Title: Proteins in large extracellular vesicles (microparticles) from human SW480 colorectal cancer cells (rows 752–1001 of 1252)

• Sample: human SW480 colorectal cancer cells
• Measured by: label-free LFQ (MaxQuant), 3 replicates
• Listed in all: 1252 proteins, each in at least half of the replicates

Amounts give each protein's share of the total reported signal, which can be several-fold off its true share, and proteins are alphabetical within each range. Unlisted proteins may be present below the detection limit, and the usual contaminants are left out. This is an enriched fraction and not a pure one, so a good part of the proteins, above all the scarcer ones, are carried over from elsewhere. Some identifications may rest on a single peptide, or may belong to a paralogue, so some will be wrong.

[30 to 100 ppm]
Multidrug resistance-associated protein 1 (ABCC1) [P33527]: annotated in: cell membrane and basolateral cell membrane; ATP-binding cassette sub-family C member 4 (ABCC4) [O15439]: annotated in: basolateral cell membrane and apical cell membrane; ATP-binding cassette sub-family E member 1 (ABCE1) [P61221]: annotated in: cytoplasm and mitochondrion; Active breakpoint cluster region-related protein (ABR) [A0A0G2JQ41]; Aconitate hydratase, mitochondrial (ACO2) [A2A274]; Cytosolic acyl coenzyme A thioester hydrolase (ACOT7) [O00154]: annotated in: cytoplasm and cytosol; Aminoacylase-1 (ACY1) [Q03154]: annotated in: cytoplasm; Disintegrin and metalloproteinase domain-containing protein 17 (ADAM17) [P78536]: annotated in: cell membrane; Alcohol dehydrogenase class-3 (ADH5) [P11766]: annotated in: cytoplasm; Axin interactor, dorsalization-associated protein (AIDA) [Q96BJ3]; Aminoacyl tRNA synthase complex-interacting multifunctional protein 1 (AIMP1) [Q12904]: annotated in: nucleus and cytoplasm; Adenylate kinase isoenzyme 1 (AK1) [Q5T9B7].
Adenylate kinase 2, mitochondrial (AK 2) (EC 2.7.4.3) (ATP-AMP transphosphorylase 2) (ATP:AMP phosphotransferase) (Adenylate monophosphate kinase) (AK2) [F8W1A4]; Alpha-aminoadipic semialdehyde dehydrogenase (ALDH7A1) [A0A1B0GTG2]; AP-1 complex subunit beta-1 (AP1B1) [Q10567]: annotated in: Golgi and cytoplasmic vesicle; AP-1 complex subunit gamma-1 (AP1G1) [O43747]: annotated in: Golgi and cytoplasmic vesicle; AP-1 complex subunit mu-1 (AP1M1) [Q9BXS5]: annotated in: Golgi and cytoplasmic vesicle; AP-2 complex subunit alpha-2 (AP2A2) [O94973]: annotated in: cell membrane and membrane; AP-2 complex subunit mu (AP2M1) [A0A087WY71]; Protein APCDD1 (APCDD1) [Q8J025]: annotated in: cell membrane; Adipocyte plasma membrane-associated protein (APMAP) [Q9HDC9]: annotated in: membrane; ARAF protein (Serine/threonine-protein kinase A-Raf) (ARAF) [Q96II5]; ADP-ribosylation factor 5 (ARF5) [P84085]: annotated in: Golgi and cytoplasm; Brefeldin A-inhibited guanine nucleotide-exchange protein 2 (ARFGEF2) [Q9Y6D5]: annotated in: cytoplasm and membrane.
Rho GTPase-activating protein 18 (ARHGAP18) [Q8N392]: annotated in: cytoplasm; Rho guanine nucleotide exchange factor 1 (ARHGEF1) [M0QZR4]; Plasma membrane calcium-transporting ATPase 1 (ATP2B1) [P20020]: annotated in: cell membrane and basolateral cell membrane; Ataxin-10 (ATXN10) [Q9UBB4]: annotated in: cytoplasm and perinuclear region; BH3-interacting domain death agonist (BID) [P55957]: annotated in: cytoplasm and mitochondrion; BolA-like protein 2 (BOLA2) [Q9H3K6]: annotated in: cytoplasm and nucleus; BRO1 domain-containing protein BROX (BROX) [Q5VW32]: annotated in: nucleus; Basic leucine zipper and W2 domain-containing protein 2 (BZW2) [E7ETZ4]; Ester hydrolase C11orf54 (C11orf54) [E9PQS1]; Complement component 1 Q subcomponent-binding protein, mitochondrial (C1QBP) [Q07021]: annotated in: mitochondrion and nucleus; Carbonic anhydrase 9 (CA9) [Q16790]: annotated in: nucleus and nucleolus; Calcium-binding protein 39-like (CAB39L) [Q9H9S4].
Calcium-regulated heat-stable protein 1 (CARHSP1) [Q9Y2V2]: annotated in: cytoplasm and p-body; Cysteine--tRNA ligase, cytoplasmic (cDNA FLJ59563, highly similar to Cysteinyl-tRNA synthetase (EC 6.1.1.16)) (CARS) [B4DKY1]; Cerebral cavernous malformations 2 protein (CCM2) [C9JUH3]; Cyclin-Y (CCNY) [Q8ND76]: annotated in: cell membrane and nucleus; CD2-associated protein (CD2AP) [Q9Y5K6]: annotated in: cytoplasm and cytoskeleton; Cadherin-3 (CDH3) [P22223]: annotated in: cell membrane; Cysteine and histidine-rich domain-containing protein 1 (CHORDC1) [Q9UHD1]; Calcium and integrin-binding protein 1 (CIB1) [Q99828]: annotated in: membrane and cell membrane; Chloride intracellular channel protein 3 (CLIC3) [O95833]: annotated in: nucleus and membrane; Clusterin (CLU) [P10909]: annotated in: secreted and cytoplasm; UMP-CMP kinase (CMPK1) [P30085]: annotated in: nucleus and cytoplasm; Cytosolic non-specific dipeptidase (CNDP2) [Q96KP4]: annotated in: cytoplasm.
Calponin-3 (CNN3) [Q15417]; Protein cordon-bleu (COBL) [O75128]: annotated in: cell membrane and cytoplasm; Coatomer subunit epsilon (COPE) [O14579]: annotated in: cytoplasm and Golgi; Coronin-7 (CORO7) [P57737]: annotated in: Golgi and cytoplasmic vesicle; Serine/threonine-protein phosphatase CPPED1 (CPPED1) [Q9BRF8]: annotated in: cytoplasm; Quinone oxidoreductase (CRYZ) [Q08257]: annotated in: cytoplasm; Cullin-1 (CUL1) [Q13616]; Cullin-5 (CUL5) [Q93034]: annotated in: nucleus; Cytoplasmic FMR1-interacting protein 2 (CYFIP2) [E7EVJ5]; Cysteine-rich and transmembrane domain-containing protein 1 (CYSTM1) [Q9H1C7]: annotated in: membrane; Discoidin, CUB and LCCL domain-containing protein 2 (DCBLD2) [Q96PD2]: annotated in: membrane; DCN1-like protein 3 (DCUN1D3) [Q8IWE4]: annotated in: cell membrane and cytoplasm.
L-xylulose reductase (DCXR) [J3KS22]; N(G),N(G)-dimethylarginine dimethylaminohydrolase 1 (DDAH1) [O94760]; DNA damage-binding protein 1 (DDB1) [Q16531]: annotated in: cytoplasm and nucleus; Dolichyl-diphosphooligosaccharide--protein glycosyltransferase 48 kDa subunit (DDOST) [P39656]: annotated in: endoplasmic reticulum; ATP-dependent RNA helicase DDX19A (DDX19A) [Q9NUU7]: annotated in: cytoplasm and nucleus; Probable ATP-dependent RNA helicase DDX6 (DDX6) [P26196]: annotated in: cytoplasm and p-body; DEP domain-containing protein 7 (DEPDC7) [Q96QD5]; Epididymis luminal protein 189 (DKFZp686J1372) [Q5HYB6]; DnaJ homolog subfamily A member 2 (DNAJA2) [O60884]: annotated in: membrane; Deoxyribonuclease-1-like 1 (DNASE1L1) [P49184]: annotated in: endoplasmic reticulum; Dynamin-1 (DNM1) [A0A0U1RQP1]; Dedicator of cytokinesis protein 6 (DOCK6) [Q96HP0]: annotated in: cytoplasm and perinuclear region.
Desmoplakin (DSP) [P15924]: annotated in: cell junction and desmosome; Tumor necrosis factor receptor superfamily member EDAR (EDAR) [Q9UNE0]: annotated in: membrane; Eukaryotic translation initiation factor 3 subunit A (EIF3A) [Q14152]: annotated in: cytoplasm; Eukaryotic translation initiation factor 3 subunit B (EIF3B) [P55884]: annotated in: cytoplasm and stress granule; Eukaryotic translation initiation factor 3 subunit E (EIF3E) [P60228]: annotated in: cytoplasm and nucleus; Eukaryotic translation initiation factor 3 subunit I (EIF3I) [Q13347]: annotated in: cytoplasm; Eukaryotic translation initiation factor 3 subunit L (EIF3L) [B0QY89]; Eukaryotic translation initiation factor 3 subunit M (EIF3M) [Q7L2H7]: annotated in: cytoplasm; Eukaryotic translation initiation factor 4E (EIF4E) [P06730]: annotated in: cytoplasm and p-body; Eukaryotic translation initiation factor 4 gamma 2 (Eukaryotic translation initiation factor 4 gamma, 2, isoform CRA_b) (EIF4G2) [D3DQV9]; Epithelial membrane protein 3 (EMP3) [M0QZ66]; Ephrin type-A receptor 4 (EPHA4) [E9PG71].
Epidermal growth factor receptor kinase substrate 8-like protein 3 (EPS8L3) [Q8TE67]: annotated in: cytoplasm; ELKS/Rab6-interacting/CAST family member 1 (ERC1) [X6RM00]; Endoplasmic reticulum resident protein 29 (ERP29) [P30040]: annotated in: endoplasmic reticulum and melanosome; Exocyst complex component 1 (EXOC1) [Q9NV70]: annotated in: midbody and midbody ring; Exocyst complex component 3 (EXOC3) [O60645]: annotated in: cytoplasm and perinuclear region; Exocyst complex component 5 (EXOC5) [O00471]: annotated in: cytoplasm and midbody; Tumor necrosis factor receptor superfamily member 6 (FAS) [P25445]: annotated in: cell membrane and membrane raft; Golgi-associated plant pathogenesis-related protein 1 (GLIPR2) [Q9H4G4]: annotated in: Golgi; GDP-mannose 4,6 dehydratase (GMDS) [O60547]; Guanine nucleotide-binding protein G(I)/G(S)/G(O) subunit gamma-4 (GNG4) [P50150]: annotated in: cell membrane; Guanine nucleotide-binding protein G(I)/G(S)/G(O) subunit gamma-5 (GNG5) [P63218]: annotated in: cell membrane; Glucosamine 6-phosphate N-acetyltransferase (GNPNAT1) [Q96EK6]: annotated in: Golgi and endosome membrane.
Glypican-1 (GPC1) [P35052]: annotated in: cell membrane and endosome; Protein-serine/threonine kinase (EC 2.7.11.-) (GRK6) [F8W9W2]; Eukaryotic peptide chain release factor GTP-binding subunit ERF3A (GSPT1) [H3BR35]; Histone H3-7 (H3-7) [Q5TEC6]: annotated in: nucleus and chromosome; HLA class I histocompatibility antigen, C alpha chain (HLA-C) [P10321]: annotated in: cell membrane and endoplasmic reticulum; High mobility group protein HMG-I/HMG-Y (HMGA1) [P17096]: annotated in: nucleus and chromosome; Heterogeneous nuclear ribonucleoprotein D0 (HNRNPD) [Q14103]: annotated in: nucleus and cytoplasm; Hippocalcin-like protein 1 (HPCAL1) [P37235]: annotated in: membrane; Hsp70-binding protein 1 (HSPBP1) [Q9NZL4]; 10 kDa heat shock protein, mitochondrial (HSPE1) [P61604]: annotated in: mitochondrion; E3 ubiquitin-protein ligase HUWE1 (HUWE1) [Q7Z6Z7]: annotated in: cytoplasm and nucleus; Hypoxia up-regulated protein 1 (HYOU1) [Q9Y4L1]: annotated in: endoplasmic reticulum.
Isopentenyl-diphosphate Delta-isomerase 1 (IDI1) [Q13907]: annotated in: peroxisome; Interferon-induced transmembrane protein 2 (IFITM2) [E9PQN9]; Tyrosine-protein kinase receptor (EC 2.7.10.1) (IGF1R) [C9J5X1]; Inverted formin-2 (INF2) [Q27J81]: annotated in: cytoplasm and perinuclear region; Ras GTPase-activating-like protein IQGAP3 (IQGAP3) [F2Z2E2]; Isochorismatase domain-containing protein 1 (ISOC1) [Q96CN7]; E3 ubiquitin-protein ligase Itchy homolog (ITCH) [Q96J02]: annotated in: cell membrane and cytoplasm; Integrin alpha-1 (ITGA1) [P56199]: annotated in: membrane; Integrin alpha-7 (ITGA7) [J3KNV4]; Tyrosine-protein kinase JAK1 (JAK1) [P23458]: annotated in: endomembrane system; Lysine--tRNA ligase (KARS1) [Q15046]: annotated in: cytoplasm and cytosol; Importin subunit alpha-3 (KPNA4) [O00629]: annotated in: cytoplasm and nucleus.
Ladinin-1 (Lad-1) (LAD1) [E9PDI4]; Cytosol aminopeptidase (LAP3) [P28838]: annotated in: cytoplasm; Low-density lipoprotein receptor (LDLR) [J3KMZ9]; LIM and senescent cell antigen-like-containing domain protein (LIMS4) [A0A0J9YXC7]; LIM domain only protein 7 (LMO7) [E9PMS6]; Leucyl-cystinyl aminopeptidase (LNPEP) [Q9UIQ6]: annotated in: cell membrane and secreted; Leucine-rich repeat and calponin homology domain-containing protein 1 (LRCH1) [Q9Y2L9]: annotated in: cytoplasm; Cation-dependent mannose-6-phosphate receptor (M6PR) [P20645]: annotated in: lysosome; Mitogen-activated protein kinase 1 (MAPK1) [P28482]: annotated in: cytoplasm and cytoskeleton; S-adenosylmethionine synthase isoform type-2 (MAT2A) [P31153]; MTOR-associated protein MEAK7 (MEAK7) [Q6P9B6]: annotated in: membrane and cytoplasm; Hepatocyte growth factor receptor (MET) [P08581]: annotated in: membrane and secreted.
Misshapen-like kinase 1 (MINK1) [Q8N4C8]: annotated in: cytoplasm and postsynaptic density; Matrix metalloproteinase-14 (MMP14) [P50281]: annotated in: cell membrane and melanosome; MAGUK p55 subfamily member 7 (MPP7) [Q5T2T1]: annotated in: membrane and lateral cell membrane; MYG1 exonuclease (MYG1) [Q9HB07]: annotated in: nucleus and nucleoplasm; Unconventional myosin-Ic (MYO1C) [I3L204]; Unconventional myosin-Ie (MYO1E) [Q12965]: annotated in: cytoplasm and cytoskeleton; Asparagine--tRNA ligase, cytoplasmic (NARS1) [O43776]: annotated in: cytoplasm; Tumor necrosis factor receptor superfamily member 16 (NGFR) [P08138]: annotated in: cell membrane and cytoplasm; NHS-like protein 3 (NHSL3) [Q9P206]; Neurogenic locus notch homolog protein 1 (NOTCH1) [P46531]: annotated in: cell membrane and late endosome membrane; Neurogenic locus notch homolog protein 2 (NOTCH2) [Q04721]: annotated in: cell membrane and nucleus; Neuroplastin (NPTN) [Q9Y639]: annotated in: cell membrane and postsynaptic density.
Nuclear transport factor 2 (NUTF2) [P61970]: annotated in: cytoplasm and cytosol; Osteoclast-stimulating factor 1 (OSTF1) [Q92882]: annotated in: cytoplasm; Serine/threonine-protein kinase OSR1 (OXSR1) [O95747]: annotated in: cytoplasm; Pterin-4-alpha-carbinolamine dehydratase (PCBD1) [P61457]: annotated in: cytoplasm and nucleus; PDZ and LIM domain protein 1 (PDLIM1) [O00151]: annotated in: cytoplasm and cytoskeleton; Xaa-Pro dipeptidase (PEPD) [P12955]; Profilin (PFN2) [C9J0J7]; Phosphatidylinositol transfer protein alpha isoform (PITPNA) [F5GWE5]; Perilipin-3 (PLIN3) [O60664]: annotated in: lipid droplet and endosome membrane; Pyridoxal phosphate homeostasis protein (PLPBP) [O94903]; Plexin-B1 (PLXNB1) [O43157]: annotated in: cell membrane and secreted; Liprin-alpha-1 (PPFIA1) [Q13136]: annotated in: cytoplasm and cell cortex.
Serine/threonine-protein phosphatase (EC 3.1.3.16) (PPP1CC) [F8VYE8]; Protein phosphatase 1 regulatory subunit 7 (PPP1R7) [H7C003]; Inactive tyrosine-protein kinase PRAG1 (PRAG1) [Q86YV5]: annotated in: cytoplasm and cell junction; Peroxiredoxin-4 (PRDX4) [Q13162]: annotated in: cytoplasm and endoplasmic reticulum; Prolyl endopeptidase (PREP) [P48147]: annotated in: cytoplasm; Perforin-1 (PRF1) [P14222]: annotated in: cytolytic granule and secreted; cAMP-dependent protein kinase type I-alpha regulatory subunit (PRKAR1A) [P10644]: annotated in: cell membrane; DNA-dependent protein kinase catalytic subunit (PRKDC) [P78527]: annotated in: nucleus and nucleolus; Protein arginine N-methyltransferase 5 (PRMT5) [O14744]: annotated in: cytoplasm and nucleus; Proteasome subunit beta type-5 (PSMB5) [P28074]: annotated in: cytoplasm and nucleus; Proteasome subunit beta type-6 (PSMB6) [P28072]: annotated in: cytoplasm and nucleus; Proteasome subunit beta type-7 (PSMB7) [Q99436]: annotated in: cytoplasm and nucleus.
26S proteasome regulatory subunit 6A (PSMC3) [R4GNH3]; 26S proteasome regulatory subunit 6B (PSMC4) [P43686]: annotated in: cytoplasm and nucleus; 26S proteasome regulatory subunit 8 (PSMC5) [P62195]: annotated in: cytoplasm and nucleus; 26S proteasome non-ATPase regulatory subunit 1 (PSMD1) [Q99460]; 26S proteasome non-ATPase regulatory subunit 10 (PSMD10) [B1AJY5]; 26S proteasome non-ATPase regulatory subunit 12 (PSMD12) [O00232]; 26S proteasome non-ATPase regulatory subunit 14 (PSMD14) [O00487]; 26S proteasome non-ATPase regulatory subunit 5 (PSMD5) [Q16401]; 26S proteasome non-ATPase regulatory subunit 8 (PSMD8) [R4GMR5]; Polypyrimidine tract-binding protein 1 (PTBP1) [P26599]: annotated in: nucleus; Protein tyrosine phosphatase type IVA 2 (PTP4A2) [Q12974]: annotated in: cell membrane and early endosome; Receptor-type tyrosine-protein phosphatase epsilon (PTPRE) [P23469]: annotated in: cell membrane and cytoplasm.
Receptor-type tyrosine-protein phosphatase kappa (PTPRK) [Q5TG12]; Pituitary tumor-transforming gene 1 protein-interacting protein (PTTG1IP) [A8MXQ1]; Poliovirus receptor (PVR) [A0A0A0MSA9]; Glutamine--tRNA ligase (QARS1) [P47897]: annotated in: cytoplasm and cytosol; Ras-related protein Rab-23 (RAB23) [Q9ULC3]: annotated in: cell membrane and cytoplasm; UV excision repair protein RAD23 homolog B (RAD23B) [P54727]: annotated in: nucleus and cytoplasm; Ras GTPase-activating protein 2 (RASA2) [Q15283]: annotated in: cytoplasm and perinuclear region; Rho-related GTP-binding protein RhoC (RHOC) [Q5JR08]; Roundabout homolog 1 (ROBO1) [Q9Y6N7]: annotated in: cell membrane and cell projection; Ribosomal protein L19 (RPL19) [J3QR09]; Large ribosomal subunit protein eL22 (RPL22) [P35268]: annotated in: cytoplasm; Large ribosomal subunit protein uL23 (RPL23A) [P62750]: annotated in: cytoplasm and nucleus.
60S ribosomal protein L26 (RPL26) [J3QRI7]; Large ribosomal subunit protein uL15 (RPL27A) [P46776]: annotated in: cytoplasm; Large ribosomal subunit protein eL28 (RPL28) [P46779]: annotated in: cytoplasm; 60S ribosomal protein L30 (RPL30) [E5RI99]; Large ribosomal subunit protein uL29 (RPL35) [P42766]: annotated in: cytoplasm; Large ribosomal subunit protein eL33 (RPL35A) [P18077]: annotated in: cytoplasm; Large ribosomal subunit protein eL36 (RPL36) [Q9Y3U8]: annotated in: cytoplasm and cytosol; 60S ribosomal protein L37a (Ribosomal protein L37a, isoform CRA_c) (RPL37A) [C9J4Z3]; 60S ribosomal protein L38 (RPL38) [J3KT73]; Large ribosomal subunit protein P1 (RPLP1) [P05386]; Dolichyl-diphosphooligosaccharide--protein glycosyltransferase subunit 1 (RPN1) [P04843]: annotated in: endoplasmic reticulum and melanosome; 40S ribosomal protein S15 (RPS15) [K7EM56].
Small ribosomal subunit protein uS12 (RPS23) [P62266]: annotated in: cytoplasm and cytosol; Ribosomal protein S6 kinase alpha-3 (RPS6KA3) [P51812]: annotated in: nucleus and cytoplasm; Ribonucleoside-diphosphate reductase large subunit (RRM1) [P23921]: annotated in: cytoplasm; Ribosome maturation protein SBDS (SBDS) [Q9Y3A5]: annotated in: cytoplasm and nucleus; Secernin-1 (SCRN1) [Q12765]: annotated in: cytoplasm; Protein sidekick-1 (SDK1) [F8W6X9]; Septin 6, isoform CRA_b (Septin-6) (SEPT6) [B1AMS2]; SH3 domain-binding protein 4 (SH3BP4) [Q9P0V3]: annotated in: membrane and clathrin-coated pit; SH3KBP1 binding protein 1, isoform CRA_c (SH3KBP1-binding protein 1) (SHKBP1) [M0R2P6]; S-phase kinase-associated protein 1 (SKP1) [E5RJR5]; Solute carrier family 12 member 4 (SLC12A4) [Q9UP95]: annotated in: cell membrane; ADP/ATP translocase 3 (SLC25A6) [P12236]: annotated in: mitochondrion and membrane.
Zinc transporter ZIP14 (SLC39A14) [E5RFZ8]; Sodium- and chloride-dependent creatine transporter 1 (SLC6A8) [P48029]: annotated in: cell membrane and apical cell membrane; Y+L amino acid transporter 2 (SLC7A6) [Q92536]: annotated in: cell membrane; Spermine synthase (SMS) [P52788]; Beta-2-syntrophin (SNTB2) [Q13425]: annotated in: membrane and cytoplasmic vesicle; Sorting nexin-12 (SNX12) [Q9UMY4]: annotated in: membrane; Sorbin and SH3 domain-containing protein 1 (SORBS1) [Q9BX66]: annotated in: cell junction and adherens junction; Proto-oncogene tyrosine-protein kinase Src (SRC) [P12931]: annotated in: cell membrane and mitochondrion; Syntaxin-7 (STX7) [O15400]: annotated in: early endosome membrane; Protein SGT1 homolog (SUGT1) [Q9Y2Z0]: annotated in: cytoplasm and nucleus; Synaptogyrin-2 (SYNGR2) [O43760]: annotated in: cytoplasmic vesicle membrane and cytoplasmic vesicle; Serine/threonine-protein kinase TAO1 (TAOK1) [Q7L7X3]: annotated in: cytoplasm.
Tax1-binding protein 3 (TAX1BP3) [O14907]: annotated in: cytoplasm and nucleus; TBC1 domain family member 10B (TBC1D10B) [Q4KMP7]: annotated in: cytoplasm and cell membrane; Transmembrane 9 superfamily member 2 (TM9SF2) [Q99805]: annotated in: endosome membrane and Golgi; Cell cycle control protein 50A (TMEM30A) [Q9NV96]: annotated in: membrane and cell membrane; Toll-interacting protein (TOLLIP) [Q9H0E2]: annotated in: cytoplasm and endosome; TOM1-like protein 1 (TOM1L1) [I3NI44]; Tropomyosin beta chain (TPM2) [Q5TCU3]; Tetraspanin-1 (TSPAN1) [O60635]: annotated in: cell membrane and lysosome; Protein tweety homolog 3 (TTYH3) [Q9C0H2]: annotated in: cell membrane; Tubulin alpha-1A chain (TUBA1A) [Q71U36]: annotated in: cytoplasm and cytoskeleton; Tubulin beta-3 chain (TUBB3) [Q13509]: annotated in: cytoplasm and cytoskeleton; Ubiquitin-like modifier-activating enzyme 6 (UBA6) [A0AVT1].
Ubiquitin-conjugating enzyme E2 D2 (UBE2D2) [D6RFM0]; UDP-glucose 6-dehydrogenase (UGDH) [O60701]; Ubiquitin carboxyl-terminal hydrolase 5 (USP5) [P45974]: annotated in: cytoplasm and stress granule; Ubiquitin carboxyl-terminal hydrolase 9X (USP9X) [Q93008]: annotated in: cytoplasm and cytosol; Vesicle-associated membrane protein-associated protein A (VAPA) [Q9P0L0]: annotated in: endoplasmic reticulum and cell membrane; Vacuolar protein sorting-associated protein 4A (VPS4A) [Q9UN37]: annotated in: late endosome membrane and midbody; Vacuolar protein sorting-associated protein VTA1 homolog (VTA1) [Q9NP79]: annotated in: cytoplasm and endosome membrane; Exportin-T (XPOT) [O43592]: annotated in: nucleus and cytoplasm; Y-box-binding protein 1 (YBX1) [P67809]: annotated in: cytoplasm and nucleus; Zyxin (ZYX) [Q15942]: annotated in: cytoplasm and cytoskeleton.